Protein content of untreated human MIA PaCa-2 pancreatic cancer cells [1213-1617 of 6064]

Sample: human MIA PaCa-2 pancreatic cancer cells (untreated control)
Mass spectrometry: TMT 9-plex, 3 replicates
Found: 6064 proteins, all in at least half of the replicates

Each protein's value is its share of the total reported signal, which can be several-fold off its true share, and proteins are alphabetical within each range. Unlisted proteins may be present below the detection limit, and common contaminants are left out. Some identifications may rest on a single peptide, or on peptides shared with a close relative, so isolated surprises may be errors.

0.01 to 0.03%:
ABCF3 (ATP-binding cassette sub-family F member 3)
ABHD11 (sn-1-specific diacylglycerol lipase ABHD11)
ACADM (Medium-chain specific acyl-CoA dehydrogenase, mitochondrial)
ACO1 (Cytoplasmic aconitate hydratase)
ADAM10 (Disintegrin and metalloproteinase domain-containing protein 10)
ADIRF (Adipogenesis regulatory factor)
ADSL (Adenylosuccinate lyase)
AIMP2 (Aminoacyl tRNA synthase complex-interacting multifunctional protein 2)
AK3 (GTP:AMP phosphotransferase AK3, mitochondrial)
AKAP9 (A-kinase anchor protein 9)
AKR1A1 (Aldo-keto reductase family 1 member A1)
AKR1C1 (Aldo-keto reductase family 1 member C1)
ANP32A (Acidic leucine-rich nuclear phosphoprotein 32 family member A)
AP1B1 (AP-1 complex subunit beta-1)
APLP2 (Amyloid beta precursor like protein 2)
APRT (Adenine phosphoribosyltransferase)
ARF3 (ADP-ribosylation factor 3)
ARHGAP1 (Rho GTPase-activating protein 1)
ARPC1B (Actin-related protein 2/3 complex subunit 1B)
ARPC4 (Actin-related protein 2/3 complex subunit 4)
ASCC3 (Activating signal cointegrator 1 complex subunit 3)
ASL (Argininosuccinate lyase)
ATAD3A (ATPase family AAA domain-containing protein 3A)
ATG3 (Ubiquitin-like-conjugating enzyme ATG3)
ATP1B3 (Sodium/potassium-transporting ATPase subunit beta-3)
ATP2B4 (Plasma membrane calcium-transporting ATPase 4)
ATP5F1D (ATP synthase F(1) complex subunit delta, mitochondrial)
ATP6V1C1 (V-type proton ATPase subunit C 1)
ATP6V1E1 (V-type proton ATPase subunit E 1)
ATXN2 (Ataxin-2)
BAIAP2 (BAR/IMD domain-containing adapter protein 2)
BANF1 (Barrier-to-autointegration factor)
BAX (Apoptosis regulator BAX)
BAZ1A (Bromodomain adjacent to zinc finger domain protein 1A)
BCAR1 (Breast cancer anti-estrogen resistance protein 1)
BCAS2 (Pre-mRNA-splicing factor SPF27)
BCAT2 (Branched-chain-amino-acid aminotransferase, mitochondrial)
BCCIP (BRCA2 and CDKN1A-interacting protein)
BCS1L (Mitochondrial chaperone BCS1)
BIN1 (Myc box-dependent-interacting protein 1)
BIRC6 (Dual E2 ubiquitin-conjugating enzyme/E3 ubiquitin-protein ligase BIRC6)
BLVRA (Biliverdin reductase A)
BLVRB (Flavin reductase (NADPH))
BOD1L1 (Biorientation of chromosomes in cell division protein 1-like 1)
BPNT1 (3'(2'),5'-bisphosphate nucleotidase 1)
BUD31 (Protein BUD31 homolog)
BYSL (Bystin)
C9orf78 (Splicing factor C9orf78)
CALU (Calumenin)
CAPNS1 (Calpain small subunit 1)
CARM1 (Histone-arginine methyltransferase CARM1)
CASP8 (Caspase-8)
CAT (Catalase)
CBX5 (Chromobox protein homolog 5)
CCDC124 (Coiled-coil domain-containing protein 124)
CCDC6 (Coiled-coil domain-containing protein 6)
CCDC86 (Coiled-coil domain-containing protein 86)
CCDC88A (Girdin)
CDK6 (Cyclin-dependent kinase 6)
CDK7 (Cyclin-dependent kinase 7)
CELF1 (CUGBP Elav-like family member 1)
CETN2 (Centrin-2)
CFL2 (Cofilin-2)
CHAMP1 (Chromosome alignment-maintaining phosphoprotein 1)
CHLSN (Protein cholesin)
CHMP1A (Charged multivesicular body protein 1a)
CIRBP (Cold-inducible RNA-binding protein)
CLASP1 (CLIP-associating protein 1)
CMAS (N-acylneuraminate cytidylyltransferase)
COPS2 (COP9 signalosome complex subunit 2)
COQ5 (2-methoxy-6-polyprenyl-1,4-benzoquinol methylase, mitochondrial)
COX5B (Cytochrome c oxidase subunit 5B, mitochondrial)
CPNE3 (Copine-3)
CPSF2 (Cleavage and polyadenylation specificity factor subunit 2)
CPSF3 (Cleavage and polyadenylation specificity factor subunit 3)
CPSF7 (Cleavage and polyadenylation specificity factor subunit 7)
CPT1A (Carnitine O-palmitoyltransferase 1, liver isoform)
CPT2 (Carnitine O-palmitoyltransferase 2, mitochondrial)
CRK (Adapter molecule crk)
CRKL (Crk-like protein)
CRNKL1 (Crooked neck-like protein 1)
CRTAP (Cartilage-associated protein)
CSNK2A1 (Casein kinase II subunit alpha)
CSNK2A2 (Casein kinase II subunit alpha')
CSNK2B (Casein kinase II subunit beta)
CSTF1 (Cleavage stimulation factor subunit 1)
CTNNA1 (Catenin alpha-1)
CTNNBL1 (Beta-catenin-like protein 1)
CTPS2 (CTP synthase 2)
CTR9 (RNA polymerase-associated protein CTR9 homolog)
CTSB (Cathepsin B)
CUL2 (Cullin-2)
CUL4A (Cullin-4A)
CWF19L1 (CWF19-like protein 1)
CYCS (Cytochrome c)
DBI (Acyl-CoA-binding protein)
DCAF13 (DDB1- and CUL4-associated factor 13)
DDAH1 (N(G),N(G)-dimethylarginine dimethylaminohydrolase 1)
DDX51 (ATP-dependent RNA helicase DDX51)
DENR (Density-regulated protein)
DERA (Deoxyribose-phosphate aldolase)
DHTKD1 (2-oxoadipate dehydrogenase complex component E1)
DHX16 (Pre-mRNA-splicing factor ATP-dependent RNA helicase DHX16)
DHX29 (ATP-dependent RNA helicase DHX29)
DHX37 (Probable ATP-dependent RNA helicase DHX37)
DHX8 (ATP-dependent RNA helicase DHX8)
DIMT1 (Dimethyladenosine transferase)
DIS3 (Exosome complex exonuclease RRP44)
DNAJB11 (DnaJ homolog subfamily B member 11)
DNTTIP2 (Deoxynucleotidyltransferase terminal-interacting protein 2)
ECI2 (Enoyl-CoA delta isomerase 2)
EHBP1 (EH domain-binding protein 1)
EHD4 (EH domain-containing protein 4)
EIF1 (Eukaryotic translation initiation factor 1)
EIF2B1 (Translation initiation factor eIF2B subunit alpha)
EIF2B5 (Translation initiation factor eIF2B subunit epsilon)
EIF4E (Eukaryotic translation initiation factor 4E)
ELOB (Elongin-B)
ELP1 (Elongator complex protein 1)
EMG1 (Ribosomal RNA small subunit methyltransferase NEP1)
ERBIN (Erbin)
ERCC6L (DNA excision repair protein ERCC-6-like)
ERH (Enhancer of rudimentary homolog)
ERP44 (Endoplasmic reticulum resident protein 44)
ESD (S-formylglutathione hydrolase)
EWSR1 (RNA-binding protein EWS)
EXOSC6 (Exosome complex component MTR3)
EXOSC7 (Exosome complex component RRP42)
EXOSC8 (Exosome complex component RRP43)
FAF2 (FAS-associated factor 2)
FAHD2A (Oxaloacetate tautomerase FAHD2A, mitochondrial)
FBXO3 (F-box only protein 3)
FDFT1 (Squalene synthase)
FKBP8 (Peptidyl-prolyl cis-trans isomerase FKBP8)
FKBP9 (Peptidyl-prolyl cis-trans isomerase FKBP9)
FMNL2 (Formin-like protein 2)
FTO (Alpha-ketoglutarate-dependent dioxygenase FTO)
G3BP2 (Ras GTPase-activating protein-binding protein 2)
GAA (Lysosomal alpha-glucosidase)
GALK1 (Galactokinase)
GATAD2A (Transcriptional repressor p66-alpha)
GDI1 (Rab GDP dissociation inhibitor alpha)
GEMIN4 (Gem-associated protein 4)
GET3 (ATPase GET3)
GIPC1 (PDZ domain-containing protein GIPC1)
GNA13 (Guanine nucleotide-binding protein subunit alpha-13)
GNPAT (Dihydroxyacetone phosphate acyltransferase)
GNPNAT1 (Glucosamine 6-phosphate N-acetyltransferase)
GOLGA3 (Golgin subfamily A member 3)
GOLGA5 (Golgin subfamily A member 5)
GPS1 (COP9 signalosome complex subunit 1)
GRB2 (Growth factor receptor-bound protein 2)
GRWD1 (Glutamate-rich WD repeat-containing protein 1)
GSR (Glutathione reductase, mitochondrial)
GSTM4 (Glutathione S-transferase Mu 4)
GTF3C4 (General transcription factor 3C polypeptide 4)
H1-4 (Histone H1.4)
H2AZ2 (Histone H2A.V)
HDAC1 (Histone deacetylase 1)
HDGFL2 (Hepatoma-derived growth factor-related protein 2)
HDHD5 (Haloacid dehalogenase-like hydrolase domain-containing 5)
HECTD1 (E3 ubiquitin-protein ligase HECTD1)
HELLS (Lymphoid-specific helicase)
HGS (Hepatocyte growth factor-regulated tyrosine kinase substrate)
HIP1 (Huntingtin-interacting protein 1)
HMCES (Abasic site processing protein HMCES)
HMGA1 (High mobility group protein HMG-I/HMG-Y)
HMMR (Hyaluronan mediated motility receptor)
HMOX2 (Heme oxygenase 2)
HNRNPH2 (Heterogeneous nuclear ribonucleoprotein H2)
HNRNPLL (Heterogeneous nuclear ribonucleoprotein L-like)
HNRNPU (Heterogeneous nuclear ribonucleoprotein U)
HSD17B11 (Estradiol 17-beta-dehydrogenase 11)
HSPA4L (Heat shock 70 kDa protein 4L)
HTATIP2 (Protein HTATIP2)
IDH3A (Isocitrate dehydrogenase [NAD] subunit alpha, mitochondrial)
IDH3B (Isocitrate dehydrogenase [NAD] subunit beta, mitochondrial)
IKBIP (Inhibitor of nuclear factor kappa-B kinase-interacting protein)
IQGAP2 (Ras GTPase-activating-like protein IQGAP2)
ITGA3 (Integrin alpha-3)
IVD (Isovaleryl-CoA dehydrogenase, mitochondrial)
JPT2 (Jupiter microtubule associated homolog 2)
KIF20A (Kinesin-like protein KIF20A)
KIFBP (KIF-binding protein)
KLC2 (Kinesin light chain 2)
KRR1 (KRR1 small subunit processome component homolog)
L2HGDH (L-2-hydroxyglutarate dehydrogenase, mitochondrial)
LARP4B (La-related protein 4B)
LIG3 (DNA ligase 3)
LIPA (Lysosomal acid lipase/cholesteryl ester hydrolase)
LRRC40 (Leucine-rich repeat-containing protein 40)
LSG1 (Large subunit GTPase 1 homolog)
LYN (Tyrosine-protein kinase Lyn)
MAN2A1 (Alpha-mannosidase 2)
MAP2K2 (Dual specificity mitogen-activated protein kinase kinase 2)
MAPK1 (Mitogen-activated protein kinase 1)
MARCKSL1 (MARCKS-related protein)
MESD (LRP chaperone MESD)
MFN2 (Mitofusin-2)
MOGS (Mannosyl-oligosaccharide glucosidase)
MRM3 (rRNA methyltransferase 3, mitochondrial)
MRPL11 (Large ribosomal subunit protein uL11m)
MRPL22 (Large ribosomal subunit protein uL22m)
MRPL3 (Large ribosomal subunit protein uL3m)
MRPL44 (Large ribosomal subunit protein mL44)
MRPS18A (Large ribosomal subunit protein mL66)
MRPS9 (Small ribosomal subunit protein uS9m)
MTA1 (Metastasis-associated protein MTA1)
MTIF2 (Translation initiation factor IF-2, mitochondrial)
MTOR (Serine/threonine-protein kinase mTOR)
MTPN (Myotrophin)
MYDGF (Myeloid-derived growth factor)
NAP1L4 (Nucleosome assembly protein 1-like 4)
NBAS (NBAS subunit of NRZ tethering complex)
NCAPG (Condensin complex subunit 3)
NCAPH (Condensin complex subunit 2)
NCLN (BOS complex subunit NCLN)
NCOA5 (Nuclear receptor coactivator 5)
NDUFA9 (NADH dehydrogenase [ubiquinone] 1 alpha subcomplex subunit 9, mitochondrial)
NDUFB10 (NADH dehydrogenase [ubiquinone] 1 beta subcomplex subunit 10)
NDUFS2 (NADH dehydrogenase [ubiquinone] iron-sulfur protein 2, mitochondrial)
NDUFV1 (NADH dehydrogenase [ubiquinone] flavoprotein 1, mitochondrial)
NF2 (Merlin)
NFIC (Nuclear factor 1 C-type)
NIT2 (Omega-amidase NIT2)
NMT1 (Glycylpeptide N-tetradecanoyltransferase 1)
NPC2 (NPC intracellular cholesterol transporter 2)
NPLOC4 (Nuclear protein localization protein 4 homolog)
NSDHL (Sterol-4-alpha-carboxylate 3-dehydrogenase, decarboxylating)
NT5DC1 (5'-nucleotidase domain-containing protein 1)
NUCB1 (Nucleobindin-1)
NUDCD1 (NudC domain-containing protein 1)
NUP188 (Nucleoporin NUP188)
NUP210 (Nuclear pore membrane glycoprotein 210)
NUP62 (Nuclear pore glycoprotein p62)
NUTF2 (Nuclear transport factor 2)
OCIAD1 (OCIA domain-containing protein 1)
OGT (UDP-N-acetylglucosamine--peptide N-acetylglucosaminyltransferase 110 kDa subunit)
OSBP (Oxysterol-binding protein 1)
OSBPL8 (Oxysterol-binding protein-related protein 8)
OXA1L (Mitochondrial inner membrane protein OXA1L)
OXCT1 (Succinyl-CoA:3-ketoacid coenzyme A transferase 1, mitochondrial)
OXSR1 (Serine/threonine-protein kinase OSR1)
P3H1 (Prolyl 3-hydroxylase 1)
PABPN1 (Polyadenylate-binding protein 2)
PALS2 (Protein PALS2)
PBDC1 (Protein PBDC1)
PC (Pyruvate carboxylase, mitochondrial)
PCNP (PEST proteolytic signal-containing nuclear protein)
PCNT (Pericentrin)
PCYT1A (Choline-phosphate cytidylyltransferase A)
PDLIM5 (PDZ and LIM domain protein 5)
PDLIM7 (PDZ and LIM domain protein 7)
PDPR (Pyruvate dehydrogenase phosphatase regulatory subunit, mitochondrial)
PFDN5 (Prefoldin subunit 5)
PFDN6 (Prefoldin subunit 6)
PGLS (6-phosphogluconolactonase)
PGM2 (Phosphopentomutase)
PHIP (PH-interacting protein)
PLPBP (Pyridoxal phosphate homeostasis protein)
POLDIP2 (Polymerase delta-interacting protein 2)
POLR1B (DNA-directed RNA polymerase I subunit RPA2)
PPIE (Peptidyl-prolyl cis-trans isomerase E)
PPIF (Peptidyl-prolyl cis-trans isomerase F, mitochondrial)
PPIL4 (Peptidyl-prolyl cis-trans isomerase-like 4)
PPP1R7 (Protein phosphatase 1 regulatory subunit 7)
PPP1R9B (Neurabin-2)
PPP2R2A (Serine/threonine-protein phosphatase 2A 55 kDa regulatory subunit B alpha isoform)
PREP (Prolyl endopeptidase)
PRKACA (cAMP-dependent protein kinase catalytic subunit alpha)
PRKAR1A (cAMP-dependent protein kinase type I-alpha regulatory subunit)
PRKCI (Protein kinase C iota type)
PRPF4 (U4/U6 small nuclear ribonucleoprotein Prp4)
PSMA2 (Proteasome subunit alpha type-2)
PSMB4 (Proteasome subunit beta type-4)
PSMB6 (Proteasome subunit beta type-6)
PSME2 (Proteasome activator complex subunit 2)
PTCD3 (Small ribosomal subunit protein mS39)
PTGES2 (Prostaglandin E synthase 2)
PTPA (Serine/threonine-protein phosphatase 2A activator)
PWP1 (Periodic tryptophan protein 1 homolog)
PXN (Paxillin)
PYCR1 (Pyrroline-5-carboxylate reductase 1, mitochondrial)
RAB12 (Ras-related protein Rab-12)
RAB1B (Ras-related protein Rab-1B)
RAB27B (Ras-related protein Rab-27B)
RAB2A (Ras-related protein Rab-2A)
RAB3GAP1 (Rab3 GTPase-activating protein catalytic subunit)
RABEP1 (Rab GTPase-binding effector protein 1)
RAC1 (Ras-related C3 botulinum toxin substrate 1)
RAD21 (Double-strand-break repair protein rad21 homolog)
RALA (Ras-related protein Ral-A)
RANBP3 (Ran-binding protein 3)
RARS2 (Probable arginine--tRNA ligase, mitochondrial)
RBBP4 (Histone-binding protein RBBP4)
RBM42 (RNA-binding protein 42)
RBM4B (RNA-binding protein 4B)
RBM8A (RNA-binding protein 8A)
RCN2 (Reticulocalbin-2)
REEP5 (Receptor expression-enhancing protein 5)
RFC1 (Replication factor C subunit 1)
RFC2 (Replication factor C subunit 2)
RFC4 (Replication factor C subunit 4)
RHOA (Transforming protein RhoA)
RNF40 (E3 ubiquitin-protein ligase BRE1B)
RNMT (mRNA cap guanine-N(7) methyltransferase)
RNPEP (Aminopeptidase B)
ROCK1 (Rho-associated protein kinase 1)
RPAP3 (RNA polymerase II-associated protein 3)
RPL22 (Large ribosomal subunit protein eL22)
RPL35 (Large ribosomal subunit protein uL29)
RPL36 (Large ribosomal subunit protein eL36)
RPL37 (Large ribosomal subunit protein eL37)
RPL37A (Large ribosomal subunit protein eL43)
RPL7L1 (Ribosomal protein uL30-like)
RPLP1 (Large ribosomal subunit protein P1)
RPS21 (Small ribosomal subunit protein eS21)
RPS24 (Small ribosomal subunit protein eS24)
RPS26 (Small ribosomal subunit protein eS26)
RPS27 (Small ribosomal subunit protein eS27)
RPS28 (Small ribosomal subunit protein eS28)
RPS6KA4 (Ribosomal protein S6 kinase alpha-4)
RTF1 (RNA polymerase-associated protein RTF1 homolog)
S100A13 (Protein S100-A13)
SACM1L (Phosphatidylinositol-3-phosphatase SAC1)
SBNO1 (Protein strawberry notch homolog 1)
SCAF4 (SR-related and CTD-associated factor 4)
SDAD1 (Protein SDA1 homolog)
SDF4 (45 kDa calcium-binding protein)
SEC16A (Protein transport protein Sec16A)
SEC24C (Protein transport protein Sec24C)
SEPTIN10 (Septin-10)
SERPINB1 (Leukocyte elastase inhibitor)
SERPINB8 (Serpin B8)
SF1 (Splicing factor 1)
SF3A2 (Splicing factor 3A subunit 2)
SFXN1 (Sideroflexin-1)
SHC1 (SHC-transforming protein 1)
SIN3A (Paired amphipathic helix protein Sin3a)
SLC16A1 (Monocarboxylate transporter 1)
SLC1A5 (Neutral amino acid transporter B(0))
SLC4A2 (Anion exchange protein 2)
SMARCC2 (SWI/SNF complex subunit SMARCC2)
SMPD4 (Sphingomyelin phosphodiesterase 4)
SNAP23 (Synaptosomal-associated protein 23)
SNRNP40 (U5 small nuclear ribonucleoprotein 40 kDa protein)
SNRPA (U1 small nuclear ribonucleoprotein A)
SNRPB (Small nuclear ribonucleoprotein-associated proteins B and B')
SPCS2 (Signal peptidase complex subunit 2)
SPG7 (Mitochondrial inner membrane m-AAA protease component paraplegin)
sp_NEDD8_HUMAN_
SRPK1 (SRSF protein kinase 1)
SRRM1 (Serine/arginine repetitive matrix protein 1)
SRSF10 (Serine/arginine-rich splicing factor 10)
SRSF11 (Serine/arginine-rich splicing factor 11)
SRSF2 (Serine/arginine-rich splicing factor 2)
SRSF6 (Serine/arginine-rich splicing factor 6)
STAT3 (Signal transducer and activator of transcription 3)
SUCLG1 (Succinate--CoA ligase [ADP/GDP-forming] subunit alpha, mitochondrial)
SWAP70 (Switch-associated protein 70)
TAF15 (TATA-binding protein-associated factor 2N)
TAGLN (Transgelin)
TBCB (Tubulin-folding cofactor B)
TFB2M (Dimethyladenosine transferase 2, mitochondrial)
TGOLN2 (Trans-Golgi network integral membrane protein 2)
TJP1 (Tight junction protein 1)
TK1 (Thymidine kinase, cytosolic)
TMED10 (Transmembrane emp24 domain-containing protein 10)
TMEM214 (Transmembrane protein 214)
TNPO3 (Transportin-3)
TOMM34 (Mitochondrial import receptor subunit TOM34)
TOMM5 (Mitochondrial import receptor subunit TOM5 homolog)
TOR1AIP1 (Torsin-1A-interacting protein 1)
TPP2 (Tripeptidyl-peptidase 2)
TRAPPC3 (Trafficking protein particle complex subunit 3)
TSR1 (Pre-rRNA-processing protein TSR1 homolog)
TTLL12 (Tubulin--tyrosine ligase-like protein 12)
TUBA1B (Tubulin alpha-1B chain)
TUBA1C (Tubulin alpha-1C chain)
TUBB6 (Tubulin beta-6 chain)
TWF2 (Twinfilin-2)
TXNDC12 (Thioredoxin domain-containing protein 12)
UACA (Uveal autoantigen with coiled-coil domains and ankyrin repeats)
UBA3 (NEDD8-activating enzyme E1 catalytic subunit)
UBE2M (NEDD8-conjugating enzyme Ubc12)
UBE3C (Ubiquitin-protein ligase E3C)
UBXN1 (UBX domain-containing protein 1)
UBXN4 (UBX domain-containing protein 4)
USP39 (Ubiquitin carboxyl-terminal hydrolase 39)
USP47 (Ubiquitin carboxyl-terminal hydrolase 47)
VAC14 (Protein VAC14 homolog)
VAT1 (Synaptic vesicle membrane protein VAT-1 homolog)
VPS26A (Vacuolar protein sorting-associated protein 26A)
VPS29 (Vacuolar protein sorting-associated protein 29)
VPS4B (Vacuolar protein sorting-associated protein 4B)
WDR33 (pre-mRNA 3' end processing protein WDR33)
WDR44 (WD repeat-containing protein 44)
WRNIP1 (ATPase WRNIP1)
XPNPEP1 (Xaa-Pro aminopeptidase 1)
XPOT (Exportin-T)
YES1 (Tyrosine-protein kinase Yes)
ZMYM4 (Zinc finger MYM-type protein 4)
ZNF326 (DBIRD complex subunit ZNF326)
ZPR1 (Zinc finger protein ZPR1)
ZW10 (Centromere/kinetochore protein zw10 homolog)